SEC15A, Exocyst complex component SEC15A in Arabidopsis thaliana

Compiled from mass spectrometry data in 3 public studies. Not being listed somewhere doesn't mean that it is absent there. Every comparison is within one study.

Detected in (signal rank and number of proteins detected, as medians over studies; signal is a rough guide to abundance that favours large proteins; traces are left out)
  seedling: no. 3700 of 5500 (2 studies, 3300 to 4200)

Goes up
  imbibed (48 h) vs freshly harvested seeds, polysomal fraction, in seeds of Arabidopsis thaliana accession Col-0: 3.8× (n=3)

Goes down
  Cvi-0 vs Col-0, imbibed seeds, monosomal fraction, in seeds of Arabidopsis thaliana accession Cvi-0 vs seeds of Arabidopsis thaliana accession Col-0: 3.1× (n=3)